# Toxoplasma gondii dense granule protein GRA9 (TGGT1_251540)

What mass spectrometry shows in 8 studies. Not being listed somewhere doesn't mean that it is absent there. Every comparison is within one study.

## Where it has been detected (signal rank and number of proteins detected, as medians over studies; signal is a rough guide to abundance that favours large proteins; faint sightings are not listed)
  tachyzoites	no. 690 of 4400 (3 studies, 630 to 850)
  cultured cells	no. 640 of 2600 (1 study)

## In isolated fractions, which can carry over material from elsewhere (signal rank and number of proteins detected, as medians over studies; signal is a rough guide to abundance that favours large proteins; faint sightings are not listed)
  tachyzoites, vesicle-depleted supernatant	no. 130 of 510 (1 study)
  tachyzoites, secreted proteins	no. 160 of 610 (1 study)
  tachyzoites, cytoskeleton	no. 210 of 980 (1 study)

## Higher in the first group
  Toxoplasma gondii infection vs uninfected, in cultured human cells: quantified only in infected (n=6)
  iron depletion (deferoxamine) vs control, in Toxoplasma gondii GT1 tachyzoites purified from infected human foreskin fibroblast cultures: 2x (n=3)
  1% oxygen vs 21% oxygen, in parasites with wild-type TgPRO, in Toxoplasma gondii tachyzoites (RH dKU80 background) complemented with TgPRO, grown in human fibroblasts and isolated: 1.4x (n=3)
  1% oxygen vs 21% oxygen, in parasites with RNA-binding-deficient TgPRO mutant, in Toxoplasma gondii tachyzoites (RH dKU80 background) complemented with TgPRO, grown in human fibroblasts and isolated: 1.3x (n=3)